Chlamydomonas reinhardtii CHLRE_09g416150v5 (Mitochondrial NADH:ubiquinone oxidoreductase 19 kDa subunit)

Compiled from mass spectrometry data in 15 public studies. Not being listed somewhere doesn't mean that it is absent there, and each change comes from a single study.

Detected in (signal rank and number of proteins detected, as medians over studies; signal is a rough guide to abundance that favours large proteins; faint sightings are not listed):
cultured cells [#270 of 2600 (12 studies, middle half 250 to 350)]

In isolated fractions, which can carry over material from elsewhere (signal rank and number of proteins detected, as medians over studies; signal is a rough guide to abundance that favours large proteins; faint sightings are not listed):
cultured cells, thylakoid membranes [#63 of 1300 (1 study)]
cultured cells, thylakoids [#180 of 2200 (1 study)]
cultured cells, membranes [#330 of 1800 (1 study)]